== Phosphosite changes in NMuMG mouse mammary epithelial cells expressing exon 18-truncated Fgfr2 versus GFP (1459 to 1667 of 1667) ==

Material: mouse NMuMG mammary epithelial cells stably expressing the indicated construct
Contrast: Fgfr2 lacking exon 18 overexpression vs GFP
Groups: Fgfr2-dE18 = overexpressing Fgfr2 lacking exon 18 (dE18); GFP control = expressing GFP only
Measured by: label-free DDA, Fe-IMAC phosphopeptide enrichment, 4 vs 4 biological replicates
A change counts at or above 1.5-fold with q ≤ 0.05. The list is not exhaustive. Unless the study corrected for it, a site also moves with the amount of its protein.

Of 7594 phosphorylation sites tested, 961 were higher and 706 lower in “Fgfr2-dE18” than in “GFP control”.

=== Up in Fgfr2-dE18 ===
Symbol	Site	Accession	Name	Factor	q
Vim	S459	P20152	Vimentin	1.7×	0.008
Pdcd11	S1468	Q6NS46	Protein RRP5 homolog	1.7×	0.04
Slx9	S192	P58468	Ribosome biogenesis protein SLX9 homolog	1.7×	0.02
Larp4	S717	Q8BWW4	La-related protein 4	1.7×	0.004
Pja1	T231	O55176	E3 ubiquitin-protein ligase Praja-1	1.7×	0.004
Nf1	S2599	Q04690	Neurofibromin	1.7×	0.04
Slx9	S38	P58468	Ribosome biogenesis protein SLX9 homolog	1.7×	0.003
Reep4	S152	Q8K072	Receptor expression-enhancing protein 4	1.7×	0.003
Atxn2l	S499	Q7TQH0	Ataxin-2-like protein	1.7×	0.03
Gigyf1	S24	Q99MR1	GRB10-interacting GYF protein 1	1.7×	0.006
Pla2g4a	S726	P47713	Cytosolic phospholipase A2	1.7×	0.006
Map1b	S2267	P14873	Microtubule-associated protein 1B	1.7×	0.0007
Rhbdf2	S60	Q80WQ6	Inactive rhomboid protein 2	1.7×	0.003
Cep170	S950	Q6A065	Centrosomal protein of 170 kDa	1.7×	0.005
Necap1	T211	Q9CR95	Adaptin ear-binding coat-associated protein 1	1.7×	0.01
Eepd1	S173	Q3TGW2	Endonuclease/exonuclease/phosphatase family domain-containing protein 1	1.7×	0.009
Thoc5	T328	Q8BKT7	THO complex subunit 5 homolog	1.7×	0.001
Cep55	S423	Q8BT07	Centrosomal protein of 55 kDa	1.7×	0.008
Cep170	S1102	Q6A065	Centrosomal protein of 170 kDa	1.7×	0.004
Rps20	T9	P60867	Small ribosomal subunit protein uS10	1.7×	0.001
Ctnnd1	T869	P30999	Catenin delta-1	1.7×	0.006
Arhgef40	S1485	Q3UPH7	Rho guanine nucleotide exchange factor 40	1.7×	0.005
Nme7	S14	Q9QXL8	Nucleoside diphosphate kinase homolog 7	1.7×	0.009
Abl2	S632	Q4JIM5	Tyrosine-protein kinase ABL2	1.7×	0.04
Ccny	S326	Q8BGU5	Cyclin-Y	1.7×	0.006
Ark2n	S69	Q8BH50	Protein ARK2N	1.7×	0.009
Farp1	S403	F8VPU2	FERM, ARHGEF and pleckstrin domain-containing protein 1	1.7×	0.009
Mtdh	S565	Q80WJ7	Protein LYRIC	1.7×	0.01
Eif4b	S497	Q8BGD9	Eukaryotic translation initiation factor 4B	1.7×	0.04
Rps6	S242	P62754	Small ribosomal subunit protein eS6	1.7×	0.03
Kmt2d	S2299	Q6PDK2	Histone-lysine N-methyltransferase 2D	1.7×	0.004
Crtc2	S623	Q3U182	CREB-regulated transcription coactivator 2	1.7×	0.02
Tpd52	S175	Q62393	Tumor protein D52	1.7×	0.03
Lrrfip1	S614	Q3UZ39	Leucine-rich repeat flightless-interacting protein 1	1.7×	0.001
Shb	Y240	Q6PD21	SH2 domain-containing adapter protein B	1.7×	0.006
Prkcd	T141	P28867	Protein kinase C delta type	1.7×	0.03
Septin9	S60	Q80UG5	Septin-9	1.7×	0.02
Rai14	S694	Q9EP71	Ankycorbin	1.7×	0.02
Pum1	S209	Q80U78	Pumilio homolog 1	1.7×	0.005
Ano1	S466	Q8BHY3	Anoctamin-1	1.7×	0.02
Exoc4	S32	O35382	Exocyst complex component 4	1.7×	0.04
Veph1	S430	A1A535	Ventricular zone-expressed PH domain-containing protein 1	1.7×	0.02
Adgrl3	S1485	Q80TS3	Adhesion G protein-coupled receptor L3	1.7×	0.03
Asap1	S732	Q9QWY8	Arf-GAP with SH3 domain, ANK repeat and PH domain-containing protein 1	1.7×	0.02
Epb41l2	S630	O70318	Band 4.1-like protein 2	1.7×	0.008
Ptpn12	T519	P35831	Tyrosine-protein phosphatase non-receptor type 12	1.7×	0.002
Tcf20	S994	Q9EPQ8	Transcription factor 20	1.7×	0.005
Snx12	S2	O70493	Sorting nexin-12	1.7×	0.03
Lnpk	S411	Q7TQ95	Endoplasmic reticulum junction formation protein lunapark	1.7×	0.004
Tnks1bp1	S976	P58871	182 kDa tankyrase-1-binding protein	1.7×	0.004
Bcl9	T155	Q9D219	B-cell CLL/lymphoma 9 protein	1.7×	0.006
Ranbp1	S60	P34022	Ran-specific GTPase-activating protein	1.7×	0.008
Krt8	S39	P11679	Keratin, type II cytoskeletal 8	1.7×	0.02
Arhgap22	T423	Q8BL80	Rho GTPase-activating protein 22	1.7×	0.01
Flna	S1010	Q8BTM8	Filamin-A	1.7×	0.02
Specc1l	S869	Q2KN98	Cytospin-A	1.7×	0.009
Prrc2c	S755	Q3TLH4	Protein PRRC2C	1.7×	0.003
Taok1	S421	Q5F2E8	Serine/threonine-protein kinase TAO1	1.7×	0.002
Bcl9	T315	Q9D219	B-cell CLL/lymphoma 9 protein	1.7×	0.004
Pja1	S32	O55176	E3 ubiquitin-protein ligase Praja-1	1.7×	0.004
Mvb12a	S161	Q78HU3	Multivesicular body subunit 12A	1.7×	0.005
Bnip2	S114	O54940	BCL2/adenovirus E1B 19 kDa protein-interacting protein 2	1.7×	0.003
Ska3	S154	Q8C263	SKA complex subunit 3	1.7×	0.01
Nhsl3	S610	A2A7S8	NHS-like protein 3	1.7×	0.007
Map2	S1560	P20357	Microtubule-associated protein 2	1.7×	0.03
Irf2bpl	S313	Q8K3X4	Probable E3 ubiquitin-protein ligase IRF2BPL	1.6×	0.006
Sipa1l1	S1564	Q8C0T5	Signal-induced proliferation-associated 1-like protein 1	1.6×	0.003
Atrx	T1172	Q61687	Transcriptional regulator ATRX	1.6×	0.01
Eif4ebp1	T36	Q60876	Eukaryotic translation initiation factor 4E-binding protein 1	1.6×	0.02
Efhd2	S74	Q9D8Y0	EF-hand domain-containing protein D2	1.6×	0.01
Cpeb4	S97	Q7TN98	Cytoplasmic polyadenylation element-binding protein 4	1.6×	0.008
Reps1	S482	O54916	RalBP1-associated Eps domain-containing protein 1	1.6×	0.02
Otud4	S1017	B2RRE7	OTU domain-containing protein 4	1.6×	0.01
Ppfibp1	S538	Q8C8U0	Liprin-beta-1	1.6×	0.04
Irf2bpl	S195	Q8K3X4	Probable E3 ubiquitin-protein ligase IRF2BPL	1.6×	0.003
Cad	S1859	B2RQC6	Multifunctional protein CAD	1.6×	0.02
Map1b	S1293	P14873	Microtubule-associated protein 1B	1.6×	0.002
Slc26a2	S12	Q62273	Sulfate transporter	1.6×	0.03
Ptpn12	S396	P35831	Tyrosine-protein phosphatase non-receptor type 12	1.6×	0.04
Otud4	S1016	B2RRE7	OTU domain-containing protein 4	1.6×	0.01
Tnip1	S279	Q9WUU8	TNFAIP3-interacting protein 1	1.6×	0.004
Ptpn12	S434	P35831	Tyrosine-protein phosphatase non-receptor type 12	1.6×	0.007
Pgam1	S31	Q9DBJ1	Phosphoglycerate mutase 1	1.6×	0.001
Sh3pxd2a	S592	O89032	SH3 and PX domain-containing protein 2A	1.6×	0.01
Uba1	S21	Q02053	Ubiquitin-like modifier-activating enzyme 1	1.6×	0.05
Gigyf2	S594	Q6Y7W8	GRB10-interacting GYF protein 2	1.6×	0.03
Nap1l4	S49	Q78ZA7	Nucleosome assembly protein 1-like 4	1.6×	0.05
Rin1	S198	Q921Q7	Ras and Rab interactor 1	1.6×	0.01
Rer1	S2	Q9CQU3	Protein RER1	1.6×	0.01
Scrib	S1359	Q80U72	Protein scribble homolog	1.6×	0.006
Ppp6r2	S670	Q8R3Q2	Serine/threonine-protein phosphatase 6 regulatory subunit 2	1.6×	0.02
Lpar6	S308	Q8BMC0	Lysophosphatidic acid receptor 6	1.6×	0.04
Frmd8	S440	Q3UFK8	FERM domain-containing protein 8	1.6×	0.002
Epha2	Y595	Q03145	Ephrin type-A receptor 2	1.6×	0.007
Sos1	S1164	Q62245	Son of sevenless homolog 1	1.6×	0.01
Ppp1r13l	S357	Q5I1X5	RelA-associated inhibitor	1.6×	0.01
Crtc2	S434	Q3U182	CREB-regulated transcription coactivator 2	1.6×	0.04
Rab11fip1	S236	Q9D620	Rab11 family-interacting protein 1	1.6×	0.01
Arhgap22	S424	Q8BL80	Rho GTPase-activating protein 22	1.6×	0.05
Rbms2	S33	Q8VC70	RNA-binding motif, single-stranded-interacting protein 2	1.6×	0.03
Ccdc88a	S1654	Q5SNZ0	Girdin	1.6×	0.01
Pdlim5	S111	Q8CI51	PDZ and LIM domain protein 5	1.6×	0.04
Atxn2	S753	O70305	Ataxin-2	1.6×	0.03
Asap1	S854	Q9QWY8	Arf-GAP with SH3 domain, ANK repeat and PH domain-containing protein 1	1.6×	0.02
Cfl2	S3	P45591	Cofilin-2	1.6×	0.008
Slc1a4	S507	O35874	Neutral amino acid transporter A	1.6×	0.01
Cttnbp2nl	S567	Q99LJ0	CTTNBP2 N-terminal-like protein	1.6×	0.003
Cttnbp2nl	S481	Q99LJ0	CTTNBP2 N-terminal-like protein	1.6×	0.04
Tsc2	S939	Q61037	Tuberin	1.6×	0.004
Mcrip1	S21	Q3UGS4	Mapk-regulated corepressor-interacting protein 1	1.6×	0.005
Slc12a4	S967	Q9JIS8	Solute carrier family 12 member 4	1.6×	0.02
Map7d1	S460	A2AJI0	MAP7 domain-containing protein 1	1.6×	0.05
Nhsl1	T179	Q8CAF4	NHS-like protein 1	1.6×	0.009
Mast4	S353 and/or S355	Q811L6	Microtubule-associated serine/threonine-protein kinase 4	1.6×	0.04
Fam110a	S119	Q8R184	Protein FAM110A	1.6×	0.04
Atxn2l	S109	Q7TQH0	Ataxin-2-like protein	1.6×	0.02
Myg1	S283	Q9JK81	MYG1 exonuclease	1.6×	0.01
Phf6	S155	Q9D4J7	PHD finger protein 6	1.6×	0.002
Socs6	S159	Q9JLY0	Suppressor of cytokine signaling 6	1.6×	0.006
Add2	S602	Q9QYB8	Beta-adducin	1.6×	0.01
Frmd8	S24	Q3UFK8	FERM domain-containing protein 8	1.6×	0.05
Atrx	S1287	Q61687	Transcriptional regulator ATRX	1.6×	0.02
Atf7	T51 and/or T53	Q8R0S1	Cyclic AMP-dependent transcription factor ATF-7	1.6×	0.04
Cd44	S754	P15379	CD44 antigen	1.6×	0.02
Plec	S728	Q9QXS1	Plectin	1.6×	0.003
Ptpn12	S331	P35831	Tyrosine-protein phosphatase non-receptor type 12	1.6×	0.005
Tnrc6b	S1793	Q8BKI2	Trinucleotide repeat-containing gene 6B protein	1.6×	0.03
Fxr2	T413	Q9WVR4	RNA-binding protein FXR2	1.6×	0.04
Myh9	S1714	Q8VDD5	Myosin-9	1.6×	0.03
Dst	S1381	Q91ZU6	Dystonin	1.6×	0.004
Pkn2	S582	Q8BWW9	Serine/threonine-protein kinase N2	1.6×	0.003
Gps1	S454	Q99LD4	COP9 signalosome complex subunit 1	1.6×	0.02
Map1b	S1877	P14873	Microtubule-associated protein 1B	1.6×	0.003
Epb41l1	S544	Q9Z2H5	Band 4.1-like protein 1	1.6×	0.006
Frmd8	S409	Q3UFK8	FERM domain-containing protein 8	1.6×	0.006
Itpr3	S1832	P70227	Inositol 1,4,5-trisphosphate-gated calcium channel ITPR3	1.6×	0.003
Clip2	S208	Q9Z0H8	CAP-Gly domain-containing linker protein 2	1.6×	0.04
Wac	S436	Q924H7	WW domain-containing adapter protein with coiled-coil	1.6×	0.04
Dync1li1	S421	Q8R1Q8	Cytoplasmic dynein 1 light intermediate chain 1	1.6×	0.03
Cbl	S692	P22682	E3 ubiquitin-protein ligase CBL	1.6×	0.04
Vcpip1	S1196	Q8CDG3	Deubiquitinating protein VCPIP1	1.6×	0.04
Zswim8	S1132	Q3UHH1	Zinc finger SWIM domain-containing protein 8	1.6×	0.002
Map1b	T1629	P14873	Microtubule-associated protein 1B	1.6×	0.001
Dennd4c	S1321	A6H8H2	DENN domain-containing protein 4C	1.6×	0.03
Arhgef19	S336	Q8BWA8	Rho guanine nucleotide exchange factor 19	1.6×	0.02
Nav1	S394	Q8CH77	Neuron navigator 1	1.6×	0.007
Samd4b	S550	Q80XS6	Protein Smaug homolog 2	1.6×	0.05
Micall2	S655	Q3TN34	MICAL-like protein 2	1.6×	0.02
Git1	S394	Q68FF6	ARF GTPase-activating protein GIT1	1.6×	0.02
Dnajc2	S183	P54103	DnaJ homolog subfamily C member 2	1.6×	0.03
Git1	S397	Q68FF6	ARF GTPase-activating protein GIT1	1.6×	0.01
Rlim	S227	Q9WTV7	E3 ubiquitin-protein ligase RLIM	1.6×	0.05
Zeb1	S302	Q64318	Zinc finger E-box-binding homeobox 1	1.6×	0.008
Mmp10	S132	O55123	Stromelysin-2	1.6×	0.003
Junb	S256	P09450	Transcription factor JunB	1.6×	0.007
Stat3	S727	P42227	Signal transducer and activator of transcription 3	1.6×	0.02
Atxn2l	S453	Q7TQH0	Ataxin-2-like protein	1.6×	0.02
Trip12	T1410	G5E870	E3 ubiquitin-protein ligase TRIP12	1.6×	0.04
Arhgef5	S593	E9Q7D5	Rho guanine nucleotide exchange factor 5	1.6×	0.007
Afdn	S655	Q9QZQ1	Afadin	1.6×	0.008
Pakap	S995	O54931	PALM2-AKAP2 fusion protein	1.6×	0.04
Prrc2b	S479	Q7TPM1	Protein PRRC2B	1.6×	0.003
Cdr2l	S179	A2A6T1	Cerebellar degeneration-related protein 2-like	1.6×	0.03
Slc9a1	T755	Q61165	Sodium/hydrogen exchanger 1	1.5×	0.03
Hnrnph1	S104	O35737	Heterogeneous nuclear ribonucleoprotein H	1.5×	0.02
Cav1	S2	P49817	Caveolin-1	1.5×	0.04
Hspb8	S87	Q9JK92	Heat shock protein beta-8	1.5×	0.04
Mvb12a	S200	Q78HU3	Multivesicular body subunit 12A	1.5×	0.04
Irf2bpl	S636	Q8K3X4	Probable E3 ubiquitin-protein ligase IRF2BPL	1.5×	0.03
Tjp2	S1136	Q9Z0U1	Tight junction protein 2	1.5×	0.003
Skp1	T131	Q9WTX5	S-phase kinase-associated protein 1	1.5×	0.003
Atxn3	S273	Q9CVD2	Ataxin-3	1.5×	0.007
Dap	S51	Q91XC8	Death-associated protein 1	1.5×	0.006
Tanc1	S82	Q0VGY8	Protein TANC1	1.5×	0.02
Cdc42ep1	S207	Q91W92	Cdc42 effector protein 1	1.5×	0.004
Serbp1	S329	Q9CY58	SERPINE1 mRNA-binding protein 1	1.5×	0.04
Rock2	S1134 and/or S1137	P70336	Rho-associated protein kinase 2	1.5×	0.02
Farp1	S427	F8VPU2	FERM, ARHGEF and pleckstrin domain-containing protein 1	1.5×	0.001
Ano8	S637	Q6PB70	Anoctamin-8	1.5×	0.03
Sik3	S551	Q6P4S6	Serine/threonine-protein kinase SIK3	1.5×	0.003
Cert1	S373	Q9EQG9	Ceramide transfer protein	1.5×	0.006
Clip2	S924	Q9Z0H8	CAP-Gly domain-containing linker protein 2	1.5×	0.006
Clip2	T178	Q9Z0H8	CAP-Gly domain-containing linker protein 2	1.5×	0.03
Arhgef17	S414	Q80U35	Rho guanine nucleotide exchange factor 17	1.5×	0.01
Ppp1r18	S194	Q8BQ30	Phostensin	1.5×	0.006
Baiap2	S326	Q8BKX1	BAR/IMD domain-containing adapter protein 2	1.5×	0.01
Slc9a1	S801	Q61165	Sodium/hydrogen exchanger 1	1.5×	0.02
Specc1	S133	Q5SXY1	Cytospin-B	1.5×	0.01
Acaca	S79	Q5SWU9	Acetyl-CoA carboxylase 1	1.5×	0.03
Wdcp	S535	Q6NV72	WD repeat and coiled-coil-containing protein	1.5×	0.04
Sh3d19	S128	Q91X43	SH3 domain-containing protein 19	1.5×	0.01
Igf1r	T1372	Q60751	Insulin-like growth factor 1 receptor	1.5×	0.04
Sptbn1	T2327	Q62261	Spectrin beta chain, non-erythrocytic 1	1.5×	0.02
Map2k2	S295	Q63932	Dual specificity mitogen-activated protein kinase kinase 2	1.5×	0.02
Ctnnd1	S352	P30999	Catenin delta-1	1.5×	0.02
Plec	S1443	Q9QXS1	Plectin	1.5×	0.01
Map1b	S1307	P14873	Microtubule-associated protein 1B	1.5×	0.001
Eif2s2	S2	Q99L45	Eukaryotic translation initiation factor 2 subunit 2	1.5×	0.02
Ptpn12	S555	P35831	Tyrosine-protein phosphatase non-receptor type 12	1.5×	0.005
Krt18	S43	P05784	Keratin, type I cytoskeletal 18	1.5×	0.009
Gemin8	S91	Q8BHE1	Gem-associated protein 8	1.5×	0.02
Carhsp1	S53	Q9CR86	Calcium-regulated heat stable protein 1	1.5×	0.008
Cbx3	S176	P23198	Chromobox protein homolog 3	1.5×	0.005
Smcr8	S416	Q3UMB5	Guanine nucleotide exchange protein SMCR8	1.5×	0.03

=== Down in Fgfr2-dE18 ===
Gene name	Residue	Protein id	Protein name	Factor	q
Znf687	S374	Q9D2D7	Zinc finger protein 687	1.5×	0.01
Nolc1	T594	E9Q5C9	Nucleolar and coiled-body phosphoprotein 1	1.5×	0.01
Hsp90ab1	S452	P11499	Heat shock protein HSP 90-beta	1.5×	0.006
Cdkl5	S720	Q3UTQ8	Cyclin-dependent kinase-like 5	1.5×	0.009
Ythdc2	S1105	B2RR83	3'-5' RNA helicase YTHDC2	1.5×	0.02